Membrane-fraction proteome of Flavobacterium johnsoniae UW101 (rows 1–454 of 1816)

Flavobacterium johnsoniae is a soil and water bacterium of the Bacteroidota. It is a model for gliding motility that depends on the type IX secretion system (T9SS), which also exports proteins across the outer membrane. Cultured cells were split into membrane, soluble and culture-fluid fractions. This page covers the membrane fraction, which was separated on a gel into bands and identified by mass spectrometry.

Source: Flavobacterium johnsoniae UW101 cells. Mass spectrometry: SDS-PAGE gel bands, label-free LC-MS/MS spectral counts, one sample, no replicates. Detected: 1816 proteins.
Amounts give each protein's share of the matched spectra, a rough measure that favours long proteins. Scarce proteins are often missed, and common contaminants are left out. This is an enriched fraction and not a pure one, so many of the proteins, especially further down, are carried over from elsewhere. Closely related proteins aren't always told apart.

Rank	Gene	Protein	Amount (%)
1	Fjoh_0697	OmpA/MotB domain protein	1.5
2	Fjoh_1779	Porin	1
3	Fjoh_0403	SusC-like TonB-dependent receptor	1
4	Fjoh_1635	4Fe-4S ferredoxin, iron-sulfur binding domain protein	0.91
5	Fjoh_0736	SusC-like TonB-dependent receptor	0.8
6	gldM	GldM	0.68
7	Fjoh_2537	cytochrome-c oxidase	0.63
8	Fjoh_0676	succinate dehydrogenase	0.57
9	atpD	ATP synthase subunit beta	0.57
10	Fjoh_4814	SusC-like TonB-dependent receptor	0.57
11	ftsH	ATP-dependent zinc metalloprotease FtsH	0.55
12	Fjoh_2538	Cytochrome c, class I	0.55
13	tuf	Elongation factor Tu	0.52
14	atpA	ATP synthase subunit alpha	0.51
15	Fjoh_2583	ATPase AAA-2 domain protein	0.48
16	gldJ	GldJ	0.43
17	Fjoh_1561	RagB/SusD domain protein	0.43
18	secA	Protein translocase subunit SecA	0.43
19	rpsA	30S ribosomal protein S1	0.43
20	dnaK	Chaperone protein DnaK	0.43
21	Fjoh_0404	RagB/SusD domain protein	0.42
22	Fjoh_4815	RagB/SusD domain protein	0.39
23	Fjoh_2921	OmpA/MotB domain protein	0.39
24	secDF	Multifunctional fusion protein	0.37
25	Fjoh_1560	SusC-like TonB-dependent receptor	0.37
26	Fjoh_1260	TonB-dependent receptor	0.36
27	rpoC	DNA-directed RNA polymerase subunit beta'	0.36
28	fusA	Elongation factor G	0.36
29	Fjoh_2418	Copper-containing nitrite reductase	0.35
30	gldN	GldN	0.35
31	Fjoh_2951	Cytochrome c assembly protein	0.33
32	gldL	GldL	0.32
33	rpsB	Small ribosomal subunit protein uS2	0.32
34	rny	Ribonuclease Y	0.31
35	Fjoh_4676	Dihydrolipoyl dehydrogenase	0.31
36	nuoG	NADH dehydrogenase subunit G	0.31
37	Fjoh_5006	Hypothetical lipoprotein	0.31
38	Fjoh_2539	4Fe-4S ferredoxin, iron-sulfur binding domain protein	0.31
39	polA	DNA polymerase I	0.31
40	Fjoh_0490	TonB family protein	0.31
41	Fjoh_1415	Periplasmic chaperone PpiD	0.3
42	Fjoh_4559	SusC-like TonB-dependent receptor	0.29
43	Fjoh_1634	Cytochrome c, class I	0.29
44	Fjoh_2708	UspA domain protein	0.29
45	Fjoh_1780	Lipid/polyisoprenoid-binding YceI-like domain-containing protein	0.28
46	Fjoh_2402	RNA helicase	0.28
47	rpoB	DNA-directed RNA polymerase subunit beta	0.28
48	secY	Protein translocase subunit SecY	0.28
49	nuoD	NADH-quinone oxidoreductase subunit D	0.28
50	Fjoh_1716	AsmA family protein	0.28
51	Fjoh_0504	Uncharacterized protein	0.27
52	infB	Translation initiation factor IF-2	0.27
53	Fjoh_1552	Dihydrolipoamide acetyltransferase component of pyruvate dehydrogenase complex	0.27
54	Fjoh_1268	Acriflavin resistance protein	0.27
55	Fjoh_4571	Chromosome partitioning protein ParA	0.27
56	gldK	GldK	0.26
57	Fjoh_1951	Aconitase	0.26
58	Fjoh_3514	Outermembrane protein	0.26
59	Fjoh_1548	AsmA family protein	0.25
60	Fjoh_0928	TonB-dependent receptor, plug	0.25
61	Fjoh_2536	Copper-exporting ATPase	0.25
62	Fjoh_1290	glutaryl-CoA dehydrogenase (ETF)	0.25
63	Fjoh_4343	Hypothetical lipoprotein	0.24
64	Fjoh_4811	D-lactate dehydrogenase (Cytochrome)	0.24
65	pdhA	Pyruvate dehydrogenase E1 component subunit alpha	0.24
66	Fjoh_2223	(P)ppGpp synthetase I, SpoT/RelA	0.24
67	Fjoh_5007	Cytochrome-c peroxidase	0.24
68	Fjoh_0708	Glutamate dehydrogenase	0.24
69	Fjoh_1701	Trigger factor, N-terminal domain protein	0.24
70	gyrB	DNA gyrase subunit B	0.23
71	Fjoh_0353	Polysaccharide export protein	0.23
72	icmF	Fused isobutyryl-CoA mutase	0.23
73	Fjoh_0328	Polysaccharide biosynthesis protein CapD	0.23
74	Fjoh_1639	Quinol:cytochrome C oxidoreductase	0.23
75	Fjoh_3901	TonB-dependent receptor	0.23
76	Fjoh_0492	Outer membrane transport energization protein ExbD	0.23
77	Fjoh_1637	Quinol:cytochrome c oxidoreductase membrane protein	0.23
78	clpB	Chaperone protein ClpB	0.22
79	Fjoh_2542	Coproporphyrinogen-III oxidase	0.22
80	Fjoh_4988	Dihydrolipoamide acetyltransferase component of pyruvate dehydrogenase complex	0.22
81	Fjoh_4285	Acriflavin resistance protein	0.22
82	Fjoh_1640	cytochrome-c oxidase	0.22
83	Fjoh_0889	Candidate bifunctional family GT51 beta-glycosyltransferase/PBP transpeptidase (Candidate murein polymerase) Glycosyltransferase family 51	0.22
84	Fjoh_1529	Alpha-2-macroglobulin domain protein	0.22
85	nuoF	NADH-quinone oxidoreductase subunit F	0.22
86	Fjoh_2368	peptidylprolyl isomerase	0.21
87	yidC	Membrane protein insertase YidC	0.21
88	sprD	SprD	0.21
89	wzc	non-specific protein-tyrosine kinase	0.21
90	Fjoh_4336	Mg-chelatase subunit ChlI-like protein	0.21
91	Fjoh_1430	Carboxyl-terminal processing peptidase-1	0.21
92	Fjoh_2360	Peptidase family M61 domain protein	0.21
93	Fjoh_3354	histidine kinase	0.21
94	Fjoh_1255	Dihydrolipoyllysine-residue succinyltransferase component of 2-oxoglutarate dehydrogenase complex	0.2
95	Fjoh_4462	Heavy metal efflux pump, CzcA family	0.2
96	Fjoh_1551	Aminopeptidase N	0.2
97	Fjoh_1952	Aconitate hydratase A	0.2
98	Fjoh_1517	Outer membrane protein beta-barrel domain-containing protein	0.19
99	Fjoh_0675	Succinate dehydrogenase/fumarate reductase iron-sulfur subunit	0.19
100	Fjoh_1419	Peptidase family S9B, dipeptidylpeptidase IV domain protein	0.19
101	pheT	Phenylalanine--tRNA ligase beta subunit	0.19
102	lon	Lon protease	0.19
103	Fjoh_3442	Uncharacterized protein	0.19
104	Fjoh_0416	Dipeptidyl-peptidase	0.19
105	Fjoh_4512	3-methyl-2-oxobutanoate dehydrogenase (2-methylpropanoyl-transferring)	0.19
106	Fjoh_4819	beta-N-acetylhexosaminidase	0.19
107	Fjoh_4468	DUF3570 domain-containing protein	0.19
108	Fjoh_4057	Hemerythrin HHE cation binding domain protein	0.19
109	Fjoh_2814	Proline dehydrogenase	0.18
110	Fjoh_4583	Fe-S oxidoreductase-like protein	0.18
111	Fjoh_3907	Nickel-dependent hydrogenase, large subunit	0.18
112	Fjoh_2815	ABC transporter related	0.18
113	Fjoh_0833	Phospholipid/glycerol acyltransferase	0.18
114	kgd	oxoglutarate dehydrogenase (succinyl-transferring)	0.18
115	Fjoh_3461	histidine kinase	0.18
116	Fjoh_1159	Zinc metalloprotease	0.18
117	Fjoh_2466	TonB-dependent receptor	0.18
118	Fjoh_0260	Heat shock protein Hsp90	0.17
119	rplC	Large ribosomal subunit protein uL3	0.17
120	Fjoh_4728	AMP-dependent synthetase and ligase	0.17
121	ffh	Signal recognition particle protein	0.17
122	Fjoh_4877	AAA ATPase	0.17
123	Fjoh_0206	Signal peptidase I	0.17
124	Fjoh_1690	Surface antigen (D15)	0.17
125	Fjoh_4929	Metallophosphoesterase	0.17
126	Fjoh_2473	DNA topoisomerase (ATP-hydrolyzing)	0.17
127	Fjoh_2409	Ferredoxin-dependent glutamate synthase	0.17
128	Fjoh_3227	Transporter, hydrophobe/amphiphile efflux-1 (HAE1) family	0.16
129	der	GTPase Der	0.16
130	Fjoh_3525	SusC-like TonB-dependent receptor	0.16
131	Fjoh_0571	Thioredoxin family protein	0.16
132	nuoI	NADH-quinone oxidoreductase subunit I	0.16
133	Fjoh_3228	Efflux transporter, RND family, MFP subunit	0.16
134	Fjoh_0281	DNA helicase RecQ	0.16
135	Fjoh_0252	TonB-dependent receptor, plug	0.16
136	Fjoh_1660	Cytochrome c oxidase, subunit III	0.16
137	Fjoh_2940	Acriflavin resistance protein	0.16
138	Fjoh_1311	Outer membrane protein beta-barrel domain-containing protein	0.16
139	Fjoh_1781	Lipid/polyisoprenoid-binding YceI-like domain-containing protein	0.16
140	Fjoh_2424	Membrane protein YfhO	0.16
141	gyrA	DNA gyrase subunit A	0.15
142	Fjoh_2181	Isocitrate dehydrogenase	0.15
143	Fjoh_4808	beta-N-acetylhexosaminidase	0.15
144	Fjoh_4058	Anaerobic ribonucleoside-triphosphate reductase	0.15
145	Fjoh_4881	Beta-lactamase domain protein	0.15
146	rho	Transcription termination factor Rho	0.15
147	Fjoh_2133	Dihydrolipoyl dehydrogenase	0.15
148	Fjoh_0405	Hypothetical lipoprotein	0.15
149	rpsC	Small ribosomal subunit protein uS3	0.15
150	rplA	Large ribosomal subunit protein uL1	0.15
151	Fjoh_1490	TonB-dependent receptor, plug	0.15
152	Fjoh_2201	Leucine dehydrogenase	0.15
153	Fjoh_4474	ATPase, P-type (Transporting), HAD superfamily, subfamily IC	0.14
154	Fjoh_0831	OmpA/MotB domain protein	0.14
155	Fjoh_3460	Two component transcriptional regulator, winged helix family	0.14
156	Fjoh_4584	Mammalian cell entry related domain protein	0.14
157	Fjoh_1475	Transketolase, central region	0.14
158	Fjoh_2960	LVIVD repeat protein	0.14
159	Fjoh_4879	Cytochrome bd ubiquinol oxidase, subunit I	0.14
160	atpG	ATP synthase gamma chain	0.14
161	Fjoh_0258	OmpA/MotB domain protein	0.14
162	Fjoh_2416	Electron transport protein SCO1/SenC	0.14
163	ftsZ	Cell division protein FtsZ	0.14
164	Fjoh_1021	RNA binding S1 domain protein	0.13
165	Fjoh_4756	Acyl-CoA dehydrogenase domain protein	0.13
166	Fjoh_1641	Cytochrome-c oxidase	0.13
167	groEL	Chaperonin GroEL	0.13
168	Fjoh_0022	Alanine dehydrogenase	0.13
169	Fjoh_1778	Lipid/polyisoprenoid-binding YceI-like domain-containing protein	0.13
170	Fjoh_0419	Hemolysin	0.13
171	Fjoh_2461	D-isomer specific 2-hydroxyacid dehydrogenase, NAD-binding	0.13
172	Fjoh_1354	Secretion protein HlyD family protein	0.13
173	Fjoh_4903	Secretion protein HlyD family protein	0.13
174	Fjoh_2246	Tetratricopeptide TPR_2 repeat protein	0.13
175	Fjoh_1626	DUF2723 domain-containing protein	0.13
176	nusA	Transcription termination/antitermination protein NusA	0.13
177	Fjoh_0823	Hypothetical lipoprotein	0.13
178	Fjoh_1152	Aminopeptidase	0.13
179	Fjoh_3226	RND efflux system, outer membrane lipoprotein, NodT family	0.13
180	bipA	Large ribosomal subunit assembly factor BipA	0.13
181	Fjoh_4941	Membrane protein involved in aromatic hydrocarbon degradation	0.13
182	Fjoh_0367	Citrate synthase	0.13
183	Fjoh_0493	MotA/TolQ/ExbB proton channel	0.13
184	recA	Protein RecA	0.12
185	alaS	Alanine--tRNA ligase	0.12
186	Fjoh_0718	Protein BatD	0.12
187	Fjoh_4753	3-hydroxyacyl-CoA dehydrogenase, NAD-binding	0.12
188	Fjoh_0491	Biopolymer transporter ExbD	0.12
189	Fjoh_2587	Chromosome segregation protein	0.12
190	Fjoh_0891	PSP1 domain protein	0.12
191	Fjoh_0677	Succinate dehydrogenase (Or fumarate reductase) cytochrome b subunit, b558 family	0.12
192	sucC	Succinate--CoA ligase [ADP-forming] subunit beta	0.12
193	Fjoh_4463	Efflux transporter, RND family, MFP subunit	0.12
194	Fjoh_1067	Peptidase subfamily M23B-like protein	0.12
195	Fjoh_0488	TPR repeat-containing protein	0.12
196	purL	Phosphoribosylformylglycinamidine synthase	0.12
197	rpoA	DNA-directed RNA polymerase subunit alpha	0.12
198	Fjoh_4558	RagB/SusD domain protein	0.12
199	Fjoh_5008	Transporter	0.12
200	Fjoh_1066	Hypothetical lipoprotein	0.12
201	lepA	Elongation factor 4	0.11
202	Fjoh_2475	DNA topoisomerase (ATP-hydrolyzing)	0.11
203	Fjoh_3524	RagB/SusD domain protein	0.11
204	Fjoh_2321	OmpA/MotB domain protein	0.11
205	ftsX	Cell division protein FtsX	0.11
206	Fjoh_4774	Uncharacterized protein	0.11
207	Fjoh_0259	Hypothetical lipoprotein	0.11
208	ahcY	Adenosylhomocysteinase	0.11
209	Fjoh_2316	histidine kinase	0.11
210	Fjoh_5016	Sodium/hydrogen exchanger	0.11
211	guaB	Inosine-5'-monophosphate dehydrogenase	0.11
212	Fjoh_2894	SusC-like TonB-dependent receptor	0.11
213	Fjoh_4056	L-aspartate oxidase	0.11
214	Fjoh_1007	Band 7 protein	0.11
215	rplB	Large ribosomal subunit protein uL2	0.11
216	Fjoh_2967	Aldehyde dehydrogenase	0.11
217	nuoH	NADH-quinone oxidoreductase subunit H	0.11
218	Fjoh_2924	DNA 3'-5' helicase	0.11
219	Fjoh_2731	Heavy metal efflux pump, CzcA family	0.11
220	guaA	GMP synthase [glutamine-hydrolyzing]	0.1
221	mntH	Divalent metal cation transporter MntH	0.1
222	Fjoh_1718	Signal peptide peptidase A, SppA, 67K type	0.1
223	murG	UDP-N-acetylglucosamine--N-acetylmuramyl-(pentapeptide) pyrophosphoryl-undecaprenol N-acetylglucosamine transferase	0.1
224	topA	DNA topoisomerase 1	0.1
225	Fjoh_2131	Cystathionine gamma-synthase	0.1
226	Fjoh_4785	TonB-dependent receptor	0.1
227	Fjoh_1663	Electron transport protein SCO1/SenC	0.1
228	Fjoh_2711	SusC-like TonB-dependent receptor	0.1
229	Fjoh_0115	ABC transporter related	0.1
230	Fjoh_0663	Hypothetical lipoprotein	0.1
231	eno	Enolase	0.1
232	Fjoh_4221	TonB-dependent siderophore receptor	0.1
233	Fjoh_4902	Outer membrane efflux protein	0.098
234	Fjoh_4661	Peptidase family M28	0.098
235	Fjoh_2112	Cell divisionFtsK/SpoIIIE	0.098
236	Fjoh_1327	Iron-sulfur cluster carrier protein	0.098
237	Fjoh_3499	DoxX family protein	0.098
238	mqo	Probable malate:quinone oxidoreductase	0.098
239	Fjoh_1266	Outer membrane efflux protein	0.098
240	Fjoh_2379	Peptidoglycan-binding LysM	0.098
241	rpsG	Small ribosomal subunit protein uS7	0.095
242	Fjoh_1543	Peptidase subfamily M16B-like protein	0.095
243	rplD	Large ribosomal subunit protein uL4	0.095
244	Fjoh_2129	D-lactate dehydrogenase (Cytochrome)	0.095
245	Fjoh_4592	Translocation and assembly module TamB C-terminal domain-containing protein	0.093
246	rpsD	Small ribosomal subunit protein uS4	0.093
247	Fjoh_1848	Transcriptional regulator	0.093
248	Fjoh_1899	Translocation and assembly module TamB C-terminal domain-containing protein	0.093
249	Fjoh_0514	chorismate mutase	0.093
250	mreB	Cell shape-determining protein MreB	0.093
251	purH	Bifunctional purine biosynthesis protein PurH	0.093
252	Fjoh_0111	Candidate beta-glycosyltransferase Glycosyltransferase family 2 protein	0.093
253	nagB	Glucosamine-6-phosphate deaminase	0.09
254	Fjoh_3078	Multicopper oxidase, type 3	0.09
255	thrS	Threonine--tRNA ligase	0.09
256	sprE	SprE	0.09
257	Fjoh_3529	Phosphate acetyltransferase	0.09
258	Fjoh_2251	asparagine synthase (glutamine-hydrolyzing)	0.09
259	Fjoh_2585	Tetratricopeptide TPR_2 repeat protein	0.09
260	Fjoh_2429	UvrABC system protein A	0.09
261	Fjoh_1455	Peptidoglycan glycosyltransferase	0.09
262	Fjoh_2200	ABC transporter related	0.09
263	Fjoh_0715	ATPase associated with various cellular activities, AAA_3	0.09
264	Fjoh_1873	PKD domain containing protein	0.088
265	Fjoh_0422	Glucose/sorbosone dehydrogenase-like protein	0.088
266	Fjoh_3904	Hydrogenase accessory protein HypB	0.088
267	Fjoh_2520	Glycosyltransferase family 9	0.088
268	Fjoh_4503	Lipid A biosynthesis acyltransferase	0.088
269	Fjoh_4630	Alginate export domain-containing protein	0.088
270	Fjoh_4590	Glyceraldehyde-3-phosphate dehydrogenase	0.088
271	Fjoh_1638	Hypothetical lipoprotein	0.088
272	Fjoh_1753	L-glutamate gamma-semialdehyde dehydrogenase	0.088
273	corA	Magnesium transport protein CorA	0.088
274	Fjoh_1927	Cystathionine beta-synthase	0.088
275	Fjoh_1310	DNA polymerase III subunit alpha	0.088
276	glyA	Serine hydroxymethyltransferase	0.088
277	Fjoh_1405	SusC-like TonB-dependent receptor	0.088
278	Fjoh_0494	Helicase HerA-like C-terminal domain-containing protein	0.085
279	rpsI	Small ribosomal subunit protein uS9	0.085
280	Fjoh_1267	Efflux transporter, RND family, MFP subunit	0.085
281	Fjoh_0581	Exporter of the RND superfamily-like protein	0.085
282	Fjoh_0264	Hypothetical lipoprotein	0.085
283	Fjoh_0860	Band 7 protein	0.085
284	Fjoh_0023	Type I phosphodiesterase/nucleotide pyrophosphatase	0.085
285	pckA	Phosphoenolpyruvate carboxykinase (ATP)	0.085
286	Fjoh_4569	Glutamine cyclotransferase	0.082
287	Fjoh_1627	UspA domain protein	0.082
288	Fjoh_2280	TonB-dependent siderophore receptor	0.082
289	Fjoh_4708	Sodium/hydrogen exchanger	0.082
290	Fjoh_2913	DNA mismatch repair protein MutS domain protein	0.082
291	Fjoh_4761	Superoxide dismutase	0.082
292	Fjoh_0821	TonB-dependent receptor	0.082
293	Fjoh_0729	4-hydroxyphenylpyruvate dioxygenase	0.082
294	Fjoh_1891	LemA family protein	0.082
295	sucD	Succinate--CoA ligase	0.082
296	Fjoh_2709	DNA mismatch repair protein MutS domain protein	0.08
297	Fjoh_4565	Major facilitator superfamily MFS_1	0.08
298	carB	Carbamoyl-phosphate synthase, large subunit	0.08
299	hppA	Putative K(+)-stimulated pyrophosphate-energized sodium pump	0.08
300	Fjoh_0338	Alpha-glycosyltransferase-like protein Glycosyltransferase family 4	0.08
301	Fjoh_0237	Pyrrolo-quinoline quinone repeat domain-containing protein	0.08
302	pnp	Polyribonucleotide nucleotidyltransferase	0.08
303	Fjoh_1636	Polysulphide reductase, NrfD	0.077
304	Fjoh_2712	RagB/SusD domain protein	0.077
305	Fjoh_0350	HAD-superfamily hydrolase, subfamily IA, variant 3	0.077
306	Fjoh_3389	Candidate beta-glycosidase Glycoside hydrolase family 3	0.077
307	Fjoh_0502	Peptidase S45, penicillin amidase	0.077
308	Fjoh_1476	Carboxypeptidase-like regulatory domain-containing protein	0.077
309	Fjoh_4788	Beta-lactamase	0.077
310	Fjoh_0213	Tetratricopeptide TPR_2 repeat protein	0.077
311	Fjoh_1438	TonB-dependent receptor, plug	0.077
312	Fjoh_4586	Organic solvent tolerance protein OstA-like protein	0.077
313	Fjoh_1930	Amino acid permease-associated region	0.077
314	tsf	Elongation factor Ts	0.077
315	pheS	Phenylalanine--tRNA ligase alpha subunit	0.077
316	Fjoh_4471	VIT family protein	0.077
317	Fjoh_4501	DUF541 domain-containing protein	0.077
318	Fjoh_0203	ParB-like partition protein	0.075
319	Fjoh_2732	Efflux transporter, RND family, MFP subunit	0.075
320	atpF	ATP synthase subunit b	0.075
321	Fjoh_4286	Efflux transporter, RND family, MFP subunit	0.075
322	Fjoh_0722	BatD-like protein	0.075
323	metG	Methionine--tRNA ligase	0.075
324	Fjoh_1949	PpiC-type peptidyl-prolyl cis-trans isomerase	0.075
325	Fjoh_1651	Malate dehydrogenase (Oxaloacetate-decarboxylating) (NADP(+))., Phosphate acetyltransferase	0.075
326	aspS	Aspartate--tRNA ligase	0.075
327	katG	Catalase-peroxidase	0.075
328	Fjoh_3437	Aminopeptidase N-like protein peptidase family M1	0.075
329	era	GTPase Era	0.075
330	Fjoh_1773	Aminopeptidase N-like protein	0.075
331	Fjoh_3526	Response regulator receiver protein	0.072
332	ftsA	Cell division protein FtsA	0.072
333	Fjoh_2130	Amino acid permease-associated region	0.072
334	Fjoh_0050	Hypothetical lipoprotein	0.072
335	Fjoh_4671	SusC-like TonB-dependent receptor	0.072
336	Fjoh_0871	Vacuolar membrane protease	0.072
337	Fjoh_4482	Heavy metal efflux pump, CzcA family	0.072
338	gcvP	Glycine dehydrogenase (decarboxylating)	0.072
339	Fjoh_0636	Peptidase S9, prolyl oligopeptidase active site domain protein	0.072
340	Fjoh_4928	Metal dependent phosphohydrolase	0.072
341	Fjoh_4755	acetyl-CoA C-acyltransferase	0.072
342	Fjoh_0688	Xaa-Pro aminopeptidase	0.072
343	ileS	Isoleucine--tRNA ligase	0.072
344	Fjoh_2381	Glucosamine-6-phosphate deaminase	0.072
345	Fjoh_4585	N-acetylmuramoyl-L-alanine amidase	0.072
346	Fjoh_2245	Cell division ATP-binding protein FtsE	0.072
347	murA	UDP-N-acetylglucosamine 1-carboxyvinyltransferase	0.07
348	Fjoh_4062	Na+/H+ antiporter	0.07
349	Fjoh_4967	Hypothetical lipoprotein	0.07
350	atpE	ATP synthase subunit c	0.07
351	Fjoh_1000	Outer membrane chaperone Skp (OmpH)	0.07
352	Fjoh_0732	Peptidase subfamily M23B-like protein	0.07
353	mnmG	tRNA uridine 5-carboxymethylaminomethyl modification enzyme MnmG	0.07
354	Fjoh_4733	WGR domain protein	0.07
355	Fjoh_4288	Uncharacterized protein	0.07
356	Fjoh_1353	Outer membrane efflux protein	0.07
357	Fjoh_1420	Amino acid/peptide transporter	0.067
358	Fjoh_4575	Sodium:dicarboxylate symporter	0.067
359	Fjoh_2253	Peptidase family M16 domain protein	0.067
360	carA	Carbamoyl phosphate synthase small chain	0.067
361	Fjoh_5040	Uncharacterized protein	0.067
362	Fjoh_0125	Outer membrane protein beta-barrel domain-containing protein	0.067
363	Fjoh_0660	Tetratricopeptide repeat protein	0.064
364	Fjoh_0455	Cyclohex-1-ene-1-carbonyl-CoA dehydrogenase	0.064
365	pyrD	Dihydroorotate dehydrogenase (quinone)	0.064
366	rplY	Large ribosomal subunit protein bL25	0.064
367	mutS	DNA mismatch repair protein MutS	0.064
368	rplM	Large ribosomal subunit protein uL13	0.064
369	Fjoh_4924	Nucleoid-associated protein	0.064
370	Fjoh_4675	NUMOD4 domain protein	0.064
371	Fjoh_4500	SusC-like TonB-dependent receptor	0.064
372	ppk	Polyphosphate kinase	0.064
373	Fjoh_4818	Na+/solute symporter	0.064
374	Fjoh_2327	Hypothetical lipoprotein	0.064
375	Fjoh_2795	Aminotransferase, class V	0.064
376	Fjoh_2518	Kdo domain containing protein	0.064
377	wza	Wza	0.064
378	Fjoh_4668	ABC transporter, transmembrane region	0.064
379	zwf	Glucose-6-phosphate 1-dehydrogenase	0.062
380	nuoL	NADH dehydrogenase subunit L	0.062
381	uvrB	UvrABC system protein B	0.062
382	Fjoh_4465	Sulfatase	0.062
383	Fjoh_0521	Ribonucleoside-diphosphate reductase	0.062
384	Fjoh_1486	Uncharacterized protein	0.062
385	Fjoh_2725	PhoH-like protein	0.062
386	Fjoh_3192	Short-chain dehydrogenase/reductase SDR	0.062
387	glmS	Glutamine--fructose-6-phosphate aminotransferase [isomerizing]	0.062
388	Fjoh_1384	Ribosomal large subunit pseudouridine synthase B	0.062
389	rplS	Large ribosomal subunit protein bL19	0.062
390	Fjoh_1689	Outer membrane chaperone Skp (OmpH)	0.062
391	Fjoh_0760	Iron-containing alcohol dehydrogenase	0.062
392	Fjoh_0644	Biotin carboxylase	0.062
393	Fjoh_0150	TonB-dependent receptor, plug	0.062
394	Fjoh_1926	Porin	0.062
395	gldB	GldB	0.062
396	Fjoh_4509	UvrABC system protein A	0.062
397	Fjoh_1191	Peptidase family M1, membrane alanine aminopeptidase	0.059
398	Fjoh_1895	ABC transporter related	0.059
399	Fjoh_0457	Glu/Leu/Phe/Val dehydrogenase, C terminal	0.059
400	Fjoh_1713	GH3 auxin-responsive promoter	0.059
401	Fjoh_4787	Saccharopine dehydrogenase	0.059
402	Fjoh_2577	Phosphate transport regulator	0.059
403	Fjoh_0847	Serine--tRNA ligase	0.059
404	purK	N5-carboxyaminoimidazole ribonucleotide synthase	0.059
405	Fjoh_3984	Lipoprotein	0.059
406	Fjoh_2540	Cytochrome C oxidase Cbb3	0.059
407	Fjoh_2011	Alkyl hydroperoxide reductase/ Thiol specific antioxidant/ Mal allergen	0.059
408	Fjoh_3463	Candidate beta-glycosyltransferase Glycosyltransferase family 2	0.059
409	Fjoh_3882	SusC-like TonB-dependent receptor	0.059
410	rplQ	Large ribosomal subunit protein bL17	0.059
411	Fjoh_3820	histidine kinase	0.059
412	Fjoh_2525	PAS/PAC sensor protein	0.059
413	Fjoh_4940	Hypothetical lipoprotein	0.059
414	Fjoh_3108	T9SS type A sorting domain-containing protein	0.059
415	rpsJ	Small ribosomal subunit protein uS10	0.059
416	purA	Adenylosuccinate synthetase	0.059
417	Fjoh_3392	Candidate beta-glucosidase Glycoside hydrolase family 3	0.059
418	gldG	GldG	0.059
419	kup	Probable potassium transport system protein Kup	0.059
420	Fjoh_0112	Phosphoglucomutase/phosphomannomutase alpha/beta/alpha domain I	0.057
421	Fjoh_4842	histidine kinase	0.057
422	Fjoh_2619	PASTA domain containing protein	0.057
423	Fjoh_2514	Nucleotide-diphospho-sugar transferase	0.057
424	Fjoh_0959	PgPepO oligopeptidase peptidase family M13	0.057
425	Fjoh_1900	Surface antigen (D15)	0.057
426	Fjoh_1726	3-deoxy-D-manno-octulosonic acid transferase	0.057
427	ctaA	Heme A synthase	0.057
428	Fjoh_1674	MscS Mechanosensitive ion channel	0.057
429	Fjoh_1567	Periplasmic beta-glucosidase	0.057
430	Fjoh_0649	4-hydroxythreonine-4-phosphate dehydrogenase	0.057
431	Fjoh_0576	Carboxypeptidase-like regulatory domain-containing protein	0.057
432	Fjoh_1568	DUF3857 domain-containing protein	0.057
433	Fjoh_4782	Acyl-CoA synthetase (AMP-forming)/AMP-acid ligase II-like protein	0.057
434	Fjoh_1313	prolyl oligopeptidase	0.057
435	valS	Valine--tRNA ligase	0.057
436	Fjoh_4927	GAF domain-containing protein	0.057
437	atpB	ATP synthase subunit a	0.057
438	Fjoh_0358	UDP-glucose 6-dehydrogenase	0.057
439	Fjoh_5036	Scramblase family protein	0.057
440	tal	Probable transaldolase	0.054
441	ychF	Ribosome-binding ATPase YchF	0.054
442	Fjoh_2592	OstA family protein	0.054
443	Fjoh_1294	Vitamin K epoxide reductase domain-containing protein	0.054
444	rpsE	Small ribosomal subunit protein uS5	0.054
445	Fjoh_0092	Hypothetical lipoprotein	0.054
446	Fjoh_1846	Tetratricopeptide repeat protein	0.054
447	Fjoh_1182	FeS assembly ATPase SufC	0.054
448	Fjoh_1556	Gingipain domain-containing protein	0.054
449	Fjoh_0727	Patatin	0.054
450	Fjoh_0591	Multidrug efflux pump Tap	0.054
451	Fjoh_0221	Candidate beta-glycosyltransferase Glycosyltransferase family 2	0.054
452	Fjoh_1503	sulfate adenylyltransferase	0.054
453	Fjoh_2939	Efflux transporter, RND family, MFP subunit	0.054
454	prfA	Peptide chain release factor 1	0.054

The top of the list is dominated by outer-membrane proteins: OmpA/MotB-domain proteins, a porin, and SusC-like TonB-dependent receptors with their RagB/SusD partners. Respiratory complexes (cytochrome c oxidase, succinate dehydrogenase, ATP synthase) and the gliding-motility and T9SS components GldM, GldJ, GldN and GldL are also prominent. Elongation factor Tu, RNA polymerase and ribosomal proteins rank high as well, so the fraction carries some cytoplasmic material.